# 12-HHT

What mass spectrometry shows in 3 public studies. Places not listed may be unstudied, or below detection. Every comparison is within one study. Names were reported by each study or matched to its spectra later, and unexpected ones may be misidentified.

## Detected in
- larva (Danio rerio)	1 study
- fibroblasts (Homo sapiens)	1 study

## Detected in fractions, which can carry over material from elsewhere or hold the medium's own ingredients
- brain, tissue homogenate supernatant (Mus musculus with Staphylococcus aureus)	1 study
- galea, tissue homogenate supernatant (Mus musculus with Staphylococcus aureus)	1 study
- periprosthetic tissue, tissue homogenate supernatant (Mus musculus with Staphylococcus aureus)	1 study